Rattus norvegicus Cdca5 Cell division cycle associated 5

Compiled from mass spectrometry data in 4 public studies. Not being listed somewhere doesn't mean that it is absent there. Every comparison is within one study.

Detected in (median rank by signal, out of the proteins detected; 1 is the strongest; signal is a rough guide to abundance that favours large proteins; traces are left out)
• R28 cells [rank 1500 of 4200 (1 study)]
• heart primordium [rank 3100 of 7200 (1 study)]
• primitive heart tube [rank 4100 of 7100 (1 study)]
• INS-1E cells [rank 6800 of 10000 (1 study)]

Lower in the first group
• thapsigargin 200 nM (16 h) vs untreated, in rat INS-1E insulinoma cells: 1.7x (n=2)
• thapsigargin 200 nM (24 h) vs untreated, in rat INS-1E insulinoma cells: 1.8x (n=2)
• palmitate 0.4 mM (24 h) vs untreated, in rat INS-1E insulinoma cells: 2.2x (n=2)

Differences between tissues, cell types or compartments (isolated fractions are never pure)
• membrane fraction vs total lysate, in Rattus norvegicus INS-1E cells: 2.5x higher (n=3)
• nucleus vs total lysate, in Rattus norvegicus INS-1E cells: 3.6x higher (n=3)